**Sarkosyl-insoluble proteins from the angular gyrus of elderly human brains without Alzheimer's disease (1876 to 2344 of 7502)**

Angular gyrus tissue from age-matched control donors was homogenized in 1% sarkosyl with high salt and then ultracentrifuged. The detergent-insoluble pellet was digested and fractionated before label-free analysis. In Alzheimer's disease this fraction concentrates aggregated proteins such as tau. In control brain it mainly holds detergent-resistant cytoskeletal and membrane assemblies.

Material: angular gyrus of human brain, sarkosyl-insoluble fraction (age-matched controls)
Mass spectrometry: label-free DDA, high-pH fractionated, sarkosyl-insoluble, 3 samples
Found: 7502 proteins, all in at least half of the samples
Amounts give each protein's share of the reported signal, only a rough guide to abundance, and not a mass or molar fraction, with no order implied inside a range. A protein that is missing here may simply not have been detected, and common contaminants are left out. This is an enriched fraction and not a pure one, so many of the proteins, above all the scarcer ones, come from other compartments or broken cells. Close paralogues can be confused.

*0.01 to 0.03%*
Phospholipid-transporting ATPase ABCA3 (ABCA3)
ABC-type organic anion transporter ABCA8 (ABCA8)
ATP-binding cassette sub-family E member 1 (ABCE1)
Monoacylglycerol lipase ABHD6 (ABHD6)
Isobutyryl-CoA dehydrogenase, mitochondrial (ACAD8)
Complex I assembly factor ACAD9, mitochondrial (ACAD9)
Short-chain specific acyl-CoA dehydrogenase, mitochondrial (ACADS)
Arf-GAP with coiled-coil, ANK repeat and PH domain-containing protein 2 (ACAP2)
Angiotensin-converting enzyme (ACE)
Peroxisomal acyl-coenzyme A oxidase 2 (ACOX2)
Lysosomal acid phosphatase (ACP2)
Long-chain-fatty-acid--CoA ligase 1 (ACSL1)
Acetyl-coenzyme A synthetase 2-like, mitochondrial (ACSS1)
ADAMTS-like protein 3 (ADAMTSL3)
Double-stranded RNA-specific editase B2 (ADARB2)
Activity-dependent neuroprotector homeobox protein (ADNP)
AFG1-like ATPase (AFG1L)
Cytosolic carboxypeptidase 1 (AGTPBP1)
Protein AHNAK2 (AHNAK2)
Activator of 90 kDa heat shock protein ATPase homolog 1 (AHSA1)
Axin interactor, dorsalization-associated protein (AIDA)
AH receptor-interacting protein (AIP)
A-kinase anchor protein 1, mitochondrial (AKAP1)
A-kinase anchor protein 10, mitochondrial (AKAP10)
Aflatoxin B1 aldehyde reductase member 2 (AKR7A2)
RAC-gamma serine/threonine-protein kinase (AKT3)
Aldehyde dehydrogenase X, mitochondrial (ALDH1B1)
Alkaline phosphatase, tissue-nonspecific isozyme (ALPL)
Annexin A1 (ANXA1)
Amyloid-beta A4 precursor protein-binding family A member 2 (APBA2)
Adenomatous polyposis coli protein 2 (APC2)
Apolipoprotein A-I (APOA1)
Amyloid-beta precursor protein (APP)
Aquaporin-4 (AQP4)
Arf-GAP with Rho-GAP domain, ANK repeat and PH domain-containing protein 1 (ARAP1)
ADP-ribosylation factor-like protein 8A (ARL8A)
Armadillo repeat-containing protein 1 (ARMC1)
Aspartyl/asparaginyl beta-hydroxylase (ASPH)
Outer mitochondrial transmembrane helix translocase (ATAD1)
Caytaxin (ATCAY)
Autophagy-related protein 2 homolog A (ATG2A)
Ubiquitin-like-conjugating enzyme ATG3 (ATG3)
Polyamine-transporting ATPase 13A2 (ATP13A2)
Calcium-transporting ATPase type 2C member 1 (ATP2C1)
ATP synthase F(0) complex subunit j, mitochondrial (ATP5MJ)
V-type proton ATPase subunit S1 (ATP6AP1)
Attractin (ATRN)
Ataxin-2 (ATXN2)
Late secretory pathway protein AVL9 homolog (AVL9)
2-oxoisovalerate dehydrogenase subunit alpha, mitochondrial (BCKDHA)
2-oxoisovalerate dehydrogenase subunit beta, mitochondrial (BCKDHB)
Biliverdin reductase A (BLVRA)
Serine/threonine-protein kinase BRSK2 (BRSK2)
ADP-ribosyl cyclase/cyclic ADP-ribose hydrolase 2 (BST1)
BTB/POZ domain-containing protein 8 (BTBD8)
Mitotic checkpoint protein BUB3 (BUB3)
C2 calcium-dependent domain-containing protein 4C (C2CD4C)
C4b-binding protein alpha chain (C4BPA)
Calcium-binding and coiled-coil domain-containing protein 1 (CALCOCO1)
Caldesmon (CALD1)
Cullin-associated NEDD8-dissociated protein 2 (CAND2)
Calpain-2 catalytic subunit (CAPN2)
Caprin-1 (CAPRIN1)
Cysteine--tRNA ligase, cytoplasmic (CARS1)
Caveolin-1 (CAV1)
Caveolae-associated protein 4 (CAVIN4)
3-oxoacyl-[acyl-carrier-protein] reductase (CBR4)
Coiled-coil domain-containing protein 6 (CCDC6)
OX-2 membrane glycoprotein (CD200)
CD63 antigen (CD63)
CD9 antigen (CD9)
Cyclin-dependent kinase-like 5 (CDKL5)
CUGBP Elav-like family member 1 (CELF1)
Cell surface hyaluronidase CEMIP2 (CEMIP2)
Liver carboxylesterase 1 (CES1)
Complement factor H (CFH)
Cofilin-1 (CFL1)
Cofilin-2 (CFL2)
Calcium homeostasis endoplasmic reticulum protein (CHERP)
Charged multivesicular body protein 4b (CHMP4B)
Anamorsin (CIAPIN1)
CDGSH iron-sulfur domain-containing protein 3, mitochondrial (CISD3)
ATP-dependent clpX-like chaperone, mitochondrial (CLPX)
Clustered mitochondria protein homolog (CLUH)
UMP-CMP kinase 2, mitochondrial (CMPK2)
Calponin-3 (CNN3)
Metal transporter CNNM1 (CNNM1)
Ciliary neurotrophic factor receptor subunit alpha (CNTFR)
Contactin-4 (CNTN4)
Contactin-associated protein-like 4 (CNTNAP4)
Contactin-associated protein-like 5 (CNTNAP5)
Collagen alpha-1(XVIII) chain (COL18A1)
Catechol O-methyltransferase (COMT)
Coatomer subunit gamma-1 (COPG1)
Coronin-1B (CORO1B)
Cytochrome c oxidase subunit 7A1, mitochondrial (COX7A1)
Ceruloplasmin (CP)
Copine-7 (CPNE7)
Carboxypeptidase Q (CPQ)
Cleavage and polyadenylation specificity factor subunit 1 (CPSF1)
Adapter molecule crk (CRK)
Casein kinase II subunit alpha' (CSNK2A2)
Cystatin-B (CSTB)
Cullin-1 (CUL1)
Protein CutA (CUTA)
Cytoplasmic FMR1-interacting protein 1 (CYFIP1)
CYFIP-related Rac1 interactor A (CYRIA)
CYFIP-related Rac1 interactor B (CYRIB)
Disheveled-associated activator of morphogenesis 1 (DAAM1)
DAZ-associated protein 1 (DAZAP1)
Netrin receptor DCC (DCC)
Dynactin subunit 3 (DCTN3)
L-xylulose reductase (DCXR)
Dendrin (DDN)
Probable ATP-dependent RNA helicase DDX46 (DDX46)
2,4-dienoyl-CoA reductase [(3E)-enoyl-CoA-producing], mitochondrial (DECR1)
Diacylglycerol kinase gamma (DGKG)
DIS3-like exonuclease 2 (DIS3L2)
DnaJ homolog subfamily A member 2 (DNAJA2)
Dedicator of cytokinesis protein 7 (DOCK7)
Cytoplasmic dynein 1 light intermediate chain 1 (DYNC1LI1)
Dynein light chain 1, cytoplasmic (DYNLL1)
Enoyl-CoA delta isomerase 1, mitochondrial (ECI1)
116 kDa U5 small nuclear ribonucleoprotein component (EFTUD2)
Eukaryotic translation initiation factor 3 subunit C-like protein (EIF3CL)
Eukaryotic translation initiation factor 3 subunit D (EIF3D)
Eukaryotic translation initiation factor 3 subunit E (EIF3E)
Eukaryotic translation initiation factor 4 gamma 3 (EIF4G3)
Eukaryotic translation initiation factor 4H (EIF4H)
ELAV-like protein 2 (ELAVL2)
Protein phosphatase 1 regulatory subunit 29 (ELFN2)
Engulfment and cell motility protein 1 (ELMO1)
Elongator complex protein 2 (ELP2)
Ectoderm-neural cortex protein 1 (ENC1)
Protein 4.2 (EPB42)
Ephrin type-B receptor 2 (EPHB2)
Exocyst complex component 3 (EXOC3)
Exocyst complex component 5 (EXOC5)
Exocyst complex component 6B (EXOC6B)
Fatty acid-binding protein 5 (FABP5)
Fatty acid-binding protein, brain (FABP7)
FAS-associated factor 2 (FAF2)
Constitutive coactivator of PPAR-gamma-like protein 1 (FAM120A)
Constitutive coactivator of peroxisome proliferator-activated receptor gamma (FAM120B)
Protein FAM131B (FAM131B)
Protein FAM81A (FAM81A)
Ubiquitin-like FUBI-ribosomal protein eS30 fusion protein (FAU)
Fibulin-7 (FBLN7)
F-box/LRR-repeat protein 16 (FBXL16)
IgGFc-binding protein (FCGBP)
Four and a half LIM domains protein 1 (FHL1)
Fructosamine-3-kinase (FN3K)
Ketosamine-3-kinase (FN3KRP)
Far upstream element-binding protein 1 (FUBP1)
RNA-binding protein FUS (FUS)
RNA-binding protein FXR1 (FXR1)
UAP56-interacting factor (FYTTD1)
Gamma-aminobutyric acid receptor subunit beta-1 (GABRB1)
Growth arrest-specific protein 7 (GAS7)
Grancalcin (GCA)
Glycerophosphodiester phosphodiesterase 1 (GDE1)
Gem-associated protein 5 (GEMIN5)
Guanine nucleotide-binding protein G(i) subunit alpha-1 (GNAI1)
Guanine nucleotide-binding protein G(I)/G(S)/G(O) subunit gamma-3 (GNG3)
Glucosamine-6-phosphate deaminase 2 (GNPDA2)
G patch domain-containing protein 8 (GPATCH8)
Glypican-1 (GPC1)
Growth factor receptor-bound protein 10 (GRB10)
Growth factor receptor-bound protein 2 (GRB2)
Glutamate receptor-interacting protein 1 (GRIP1)
G-rich sequence factor 1 (GRSF1)
Glycogen synthase kinase-3 alpha (GSK3A)
General transcription factor 3C polypeptide 1 (GTF3C1)
GTP-binding protein 1 (GTPBP1)
Glycogen [starch] synthase, muscle (GYS1)
Histone H1.0 (H1-0)
Histone deacetylase 5 (HDAC5)
Headcase protein homolog (HECA)
E3 ubiquitin-protein ligase HECTD1 (HECTD1)
E3 ubiquitin-protein ligase HERC2 (HERC2)
Hepatocyte growth factor-regulated tyrosine kinase substrate (HGS)
Heterogeneous nuclear ribonucleoprotein A1 (HNRNPA1)
Heterogeneous nuclear ribonucleoprotein L-like (HNRNPLL)
HCLS1-binding protein 3 (HS1BP3)
(3R)-3-hydroxyacyl-CoA dehydrogenase (HSD17B8)
Inactive hydroxysteroid dehydrogenase-like protein 1 (HSDL1)
Hydroxysteroid dehydrogenase-like protein 2 (HSDL2)
Hyccin 2 (HYCC2)
Iron-sulfur cluster assembly factor IBA57, mitochondrial (IBA57)
Antiviral innate immune response effector IFIT1 (IFIT1)
Intraflagellar transport protein 140 homolog (IFT140)
Immunoglobulin kappa variable 2-28 (IGKV2-28)
Immunoglobulin kappa variable 3-20 (IGKV3-20)
IgLON family member 5 (IGLON5)
Inosine-5'-monophosphate dehydrogenase 1 (IMPDH1)
Phosphatidylinositol 4,5-bisphosphate 5-phosphatase A (INPP5J)
Phosphatidylinositol 3,4,5-trisphosphate 5-phosphatase 2 (INPPL1)
Ras GTPase-activating-like protein IQGAP1 (IQGAP1)
Integrin alpha-M (ITGAM)
Integrin beta-2 (ITGB2)
Lysine--tRNA ligase (KARS1)
Voltage-gated potassium channel KCNC2 (KCNC2)
Calcium-activated potassium channel subunit alpha-1 (KCNMA1)
BTB/POZ domain-containing protein KCTD8 (KCTD8)
Uncharacterized protein KIAA0513 (KIAA0513)
Kinesin heavy chain isoform 5A (KIF5A)
Kinesin-1 heavy chain (KIF5B)
Kinesin-associated protein 3 (KIFAP3)
Krev interaction trapped protein 1 (KRIT1)
Probable D-lactate dehydrogenase, mitochondrial (LDHD)
Galectin-8 (LGALS8)
LON peptidase N-terminal domain and RING finger protein 2 (LONRF2)
Lysophospholipid acyltransferase LPCAT4 (LPCAT4)
Leucine-rich repeat and fibronectin type III domain-containing protein 1 (LRFN1)
Leucine-rich repeat and fibronectin type-III domain-containing protein 2 (LRFN2)
Low-density lipoprotein receptor-related protein 2 (LRP2)
Leukotriene A-4 hydrolase (LTA4H)
E3 ubiquitin-protein ligase listerin (LTN1)
Ly-6/neurotoxin-like protein 1 (LYNX1)
Leucine zipper putative tumor suppressor 1 (LZTS1)
Protein MAL2 (MAL2)
Mitogen-activated protein kinase kinase kinase 21 (MAP3K21)
MAP6 domain-containing protein 1 (MAP6D1)
MAP7 domain-containing protein 1 (MAP7D1)
MAP7 domain-containing protein 2 (MAP7D2)
Microtubule-associated protein RP/EB family member 1 (MAPRE1)
Microtubule-associated serine/threonine-protein kinase 4 (MAST4)
Acyl-coenzyme A thioesterase MBLAC2 (MBLAC2)
Tyrosine-protein kinase Mer (MERTK)
eEF1A lysine and N-terminal methyltransferase (METTL13)
Mitochondrial fission factor (MFF)
Lactadherin (MFGE8)
Monoglyceride lipase (MGLL)
E3 ubiquitin-protein ligase MIB2 (MIB2)
[F-actin]-monooxygenase MICAL1 (MICAL1)
Membrane protein MLC1 (MLC1)
DNA mismatch repair protein Mlh1 (MLH1)
MMS19 nucleotide excision repair protein homolog (MMS19)
Myelin-associated oligodendrocyte basic protein (MOBP)
MAGUK p55 subfamily member 7 (MPP7)
Ras-related protein M-Ras (MRAS)
Maestro heat-like repeat-containing protein family member 1 (MROH1)
Maestro heat-like repeat-containing protein family member 2B (MROH2B)
Moesin (MSN)
Mitochondrial fission regulator 1-like (MTFR1L)
Translation initiation factor IF-2, mitochondrial (MTIF2)
Phosphatidylinositol-3-phosphate phosphatase MTMR1 (MTMR1)
Myotubularin-related protein 9 (MTMR9)
Metaxin-2 (MTX2)
Myeloid-associated differentiation marker (MYADM)
Unconventional myosin-Ie (MYO1E)
Unconventional myosin-Vc (MYO5C)
NADH dehydrogenase [ubiquinone] 1 alpha subcomplex subunit 1 (NDUFA1)
NADH dehydrogenase [ubiquinone] 1 alpha subcomplex subunit 13 (NDUFA13)
NADH dehydrogenase [ubiquinone] iron-sulfur protein 5 (NDUFS5)
Nebulette (NEBL)
Protein kinase C-binding protein NELL2 (NELL2)
NF-X1-type zinc finger protein NFXL1 (NFXL1)
Peptide-N(4)-(N-acetyl-beta-glucosaminyl)asparagine amidase (NGLY1)
Nidogen-2 (NID2)
Deaminated glutathione amidase (NIT1)
Neuroligin-2 (NLGN2)
Neurogranin (NRGN)
Netrin-G2 (NTNG2)
NAD-capped RNA hydrolase NUDT12 (NUDT12)
Nuclear pore complex protein Nup93 (NUP93)
Nuclear transport factor 2 (NUTF2)
Noelin-3 (OLFM3)
Opalin (OPALIN)
Oxysterol-binding protein-related protein 10 (OSBPL10)
Osteoclast-stimulating factor 1 (OSTF1)
Polyadenylate-binding protein 1 (PABPC1)
Paralemmin-1 (PALM)
Parkinson disease protein 7 (PARK7)
Protocadherin-19 (PCDH19)
Pericentriolar material 1 protein (PCM1)
Protein disulfide-isomerase A6 (PDIA6)
[Pyruvate dehydrogenase [acetyl-transferring]]-phosphatase 1, mitochondrial (PDP1)
Pyruvate dehydrogenase phosphatase regulatory subunit, mitochondrial (PDPR)
PDZ domain-containing protein 8 (PDZD8)
PEX5-related protein (PEX5L)
6-phosphofructo-2-kinase/fructose-2,6-bisphosphatase 2 (PFKFB2)
Phosphoglycerate mutase 1 (PGAM1)
GPI inositol-deacylase (PGAP1)
Membrane-associated progesterone receptor component 2 (PGRMC2)
Phosphatidylinositol 4-phosphate 3-kinase C2 domain-containing subunit alpha (PIK3C2A)
1-phosphatidylinositol 4,5-bisphosphate phosphodiesterase beta-4 (PLCB4)
Perilipin-3 (PLIN3)
Plexin-A2 (PLXNA2)
Phosphomannomutase 1 (PMM1)
Myelin P2 protein (PMP2)
Mismatch repair endonuclease PMS2 (PMS2)
Calcium-independent phospholipase A2-gamma (PNPLA8)
DNA-directed RNA polymerase II subunit RPB1 (POLR2A)
Protein O-linked-mannose beta-1,4-N-acetylglucosaminyltransferase 2 (POMGNT2)
Inorganic pyrophosphatase 2, mitochondrial (PPA2)
Amidophosphoribosyltransferase (PPAT)
Peptidyl-prolyl cis-trans isomerase-like 3 (PPIL3)
Inositol hexakisphosphate and diphosphoinositol-pentakisphosphate kinase 1 (PPIP5K1)
Serine/threonine-protein phosphatase PP1-beta catalytic subunit (PPP1CB)
Serine/threonine-protein phosphatase 2A 55 kDa regulatory subunit B alpha isoform (PPP2R2A)
Serine/threonine-protein phosphatase 2A 56 kDa regulatory subunit epsilon isoform (PPP2R5E)
Serine/threonine-protein phosphatase 5 (PPP5C)
5'-AMP-activated protein kinase catalytic subunit alpha-1 (PRKAA1)
5'-AMP-activated protein kinase catalytic subunit alpha-2 (PRKAA2)
Serine/threonine-protein kinase PRP4 homolog (PRP4K)
U4/U6 small nuclear ribonucleoprotein Prp31 (PRPF31)
Protein PRRC2A (PRRC2A)
Proline-rich transmembrane protein 2 (PRRT2)
Proteasome subunit beta type-6 (PSMB6)
Proteasome subunit beta type-8 (PSMB8)
26S proteasome regulatory subunit 4 (PSMC1)
26S proteasome regulatory subunit 6B (PSMC4)
26S proteasome non-ATPase regulatory subunit 6 (PSMD6)
Proteasome activator complex subunit 3 (PSME3)
Prostaglandin E synthase 3 (PTGES3)
Prostaglandin reductase 1 (PTGR1)
Serine/threonine-protein phosphatase 2A activator (PTPA)
Tyrosine-protein phosphatase non-receptor type 4 (PTPN4)
Receptor-type tyrosine-protein phosphatase epsilon (PTPRE)
Receptor-type tyrosine-protein phosphatase gamma (PTPRG)
Receptor-type tyrosine-protein phosphatase eta (PTPRJ)
Receptor-type tyrosine-protein phosphatase U (PTPRU)
Poly(U)-binding-splicing factor PUF60 (PUF60)
Pumilio homolog 1 (PUM1)
Pyrroline-5-carboxylate reductase 3 (PYCR3)
Ras-related protein Rab-21 (RAB21)
Ras-related protein Rab-2B (RAB2B)
Ras-related protein Rab-6A (RAB6A)
Rab GTPase-activating protein 1 (RABGAP1)
RNA-binding Raly-like protein (RALYL)
Ran-specific GTPase-activating protein (RANBP1)
Rap1 GTPase-activating protein 2 (RAP1GAP2)
Ras-related protein Rap-2b (RAP2B)
Ras-specific guanine nucleotide-releasing factor 1 (RASGRF1)
RNA-binding protein 15 (RBM15)
RNA-binding protein 4 (RBM4)
RNA-binding motif protein, X chromosome (RBMX)
Calcipressin-1 (RCAN1)
Retinol dehydrogenase 13 (RDH13)
RalBP1-associated Eps domain-containing protein 2 (REPS2)
Riboflavin kinase (RFK)
Mitochondrial Rho GTPase 2 (RHOT2)
Regulating synaptic membrane exocytosis protein 2 (RIMS2)
Regulating synaptic membrane exocytosis protein 4 (RIMS4)
Protein rogdi homolog (ROGDI)
Replication protein A 70 kDa DNA-binding subunit (RPA1)
Large ribosomal subunit protein eL15 (RPL15)
Large ribosomal subunit protein uL22 (RPL17)
Large ribosomal subunit protein eL18 (RPL18)
Large ribosomal subunit protein eL21 (RPL21)
Large ribosomal subunit protein eL24 (RPL24)
Large ribosomal subunit protein uL24 (RPL26)
Large ribosomal subunit protein eL29 (RPL29)
Large ribosomal subunit protein uL3 (RPL3)
Ribosomal protein eL42-like (RPL36AL)
Large ribosomal subunit protein eL38 (RPL38)
Large ribosomal subunit protein uL2 (RPL8)
Large ribosomal subunit protein uL6 (RPL9)
Small ribosomal subunit protein uS8 (RPS15A)
Small ribosomal subunit protein eS19 (RPS19)
Ribosomal protein S6 kinase alpha-5 (RPS6KA5)
Rhotekin (RTKN)
RUN and FYVE domain-containing protein 2 (RUFY2)
RuvB-like 2 (RUVBL2)
Sarcosine dehydrogenase, mitochondrial (SARDH)
Ribosome maturation protein SBDS (SBDS)
Sodium channel protein type 1 subunit alpha (SCN1A)
Sodium channel protein type 8 subunit alpha (SCN8A)
Protein SCO1 homolog, mitochondrial (SCO1)
Epimerase family protein SDR39U1 (SDR39U1)
SEC14-like protein 2 (SEC14L2)
SEC14 domain and spectrin repeat-containing protein 1 (SESTD1)
Small glutamine-rich tetratricopeptide repeat-containing protein alpha (SGTA)
SH2 domain-containing protein 3C (SH2D3C)
Endophilin-A3 (SH3GL3)
Endophilin-B1 (SH3GLB1)
Sialoadhesin (SIGLEC1)
Mitochondrial carnitine/acylcarnitine carrier protein (SLC25A20)
Solute carrier family 2, facilitated glucose transporter member 1 (SLC2A1)
Probable proton-coupled zinc antiporter SLC30A3 (SLC30A3)
Sodium-dependent neutral amino acid transporter SLC6A17 (SLC6A17)
Solute carrier family 7 member 14 (SLC7A14)
STE20-like serine/threonine-protein kinase (SLK)
Structural maintenance of chromosomes flexible hinge domain-containing protein 1 (SMCHD1)
Survival motor neuron protein (SMN1)
Syntaphilin (SNPH)
U1 small nuclear ribonucleoprotein 70 kDa (SNRNP70)
Small nuclear ribonucleoprotein Sm D2 (SNRPD2)
Small nuclear ribonucleoprotein E (SNRPE)
Beta-2-syntrophin (SNTB2)
Sorting nexin-2 (SNX2)
Sorting nexin-30 (SNX30)
Sorbitol dehydrogenase (SORD)
Spartin (SPART)
Striated muscle preferentially expressed protein kinase (SPEG)
Sphingosine kinase 2 (SPHK2)
Protein spire homolog 1 (SPIRE1)
Spermidine synthase (SRM)
Signal recognition particle 19 kDa protein (SRP19)
Serine/arginine-rich splicing factor 3 (SRSF3)
FACT complex subunit SSRP1 (SSRP1)
Hsc70-interacting protein (ST13)
STAM-binding protein (STAMBP)
Signal transducer and activator of transcription 6 (STAT6)
STE20/SPS1-related proline-alanine-rich protein kinase (STK39)
Stonin-2 (STON2)
Striatin-4 (STRN4)
Steryl-sulfatase (STS)
E3 ubiquitin-protein ligase CHIP (STUB1)
Protein SGT1 homolog (SUGT1)
Supervillin (SVIL)
Small VCP/p97-interacting protein (SVIP)
TGF-beta-activated kinase 1 and MAP3K7-binding protein 1 (TAB1)
Serine/threonine-protein kinase TAO2 (TAOK2)
TBC1 domain family member 1 (TBC1D1)
TBC1 domain family member 24 (TBC1D24)
TBC1 domain family member 4 (TBC1D4)
Ribosome quality control complex subunit TCF25 (TCF25)
Telomeric repeat-binding factor 2-interacting protein 1 (TERF2IP)
Transforming growth factor-beta receptor-associated protein 1 (TGFBRAP1)
Mitochondrial import inner membrane translocase subunit TIM50 (TIMM50)
Tubulointerstitial nephritis antigen-like (TINAGL1)
Transmembrane 9 superfamily member 3 (TM9SF3)
Transmembrane protein 132A (TMEM132A)
Transmembrane protein 263 (TMEM263)
Novel acetylcholine receptor chaperone (TMEM35A)
Transmembrane protein 43 (TMEM43)
Tropomodulin-1 (TMOD1)
Protein disulfide-isomerase TMX3 (TMX3)
TOM1-like protein 2 (TOM1L2)
Mitochondrial import receptor subunit TOM40 homolog (TOMM40)
DNA topoisomerase 2-beta (TOP2B)
Tropomyosin alpha-4 chain (TPM4)
Tubulin polymerization-promoting protein (TPPP)
Transient receptor potential cation channel subfamily V member 2 (TRPV2)
Elongation factor Ts, mitochondrial (TSFM)
Tetraspanin-7 (TSPAN7)
Titin (TTN)
Tubulin alpha-1C chain (TUBA1C)
Tubulin beta-2A chain (TUBB2A)
Tubulin beta-4B chain (TUBB4B)
Twinfilin-1 (TWF1)
Thioredoxin (TXN)
Thioredoxin domain-containing protein 5 (TXNDC5)
SUMO-activating enzyme subunit 2 (UBA2)
Ubiquitin-conjugating enzyme E2 variant 1 (UBE2V1)
Ubiquitin-conjugating enzyme E2 variant 2 (UBE2V2)
Ubiquitin-protein ligase E3C (UBE3C)
E3 ubiquitin-protein ligase UBR1 (UBR1)
Ubiquitin recognition factor in ER-associated degradation protein 1 (UFD1)
Uridine 5'-monophosphate synthase (UMPS)
Netrin receptor UNC5A (UNC5A)
Up-regulator of cell proliferation (URGCP)
Ubiquitin carboxyl-terminal hydrolase 10 (USP10)
Ubiquitin carboxyl-terminal hydrolase 31 (USP31)
Ubiquitin carboxyl-terminal hydrolase 32 (USP32)
Ubiquitin carboxyl-terminal hydrolase 8 (USP8)
Vesicle-associated membrane protein 2 (VAMP2)
Vam6/Vps39-like protein (VPS39)
Vacuolar protein sorting-associated protein 45 (VPS45)
Tryptophan--tRNA ligase, cytoplasmic (WARS1)
WD repeat-containing protein 41 (WDR41)
WD repeat-containing protein 44 (WDR44)
WD repeat-containing protein 81 (WDR81)
Serine/threonine-protein kinase WNK1 (WNK1)
14-3-3 protein eta (YWHAH)
Zinc finger MYM-type protein 2 (ZMYM2)
Zinc finger MYM-type protein 3 (ZMYM3)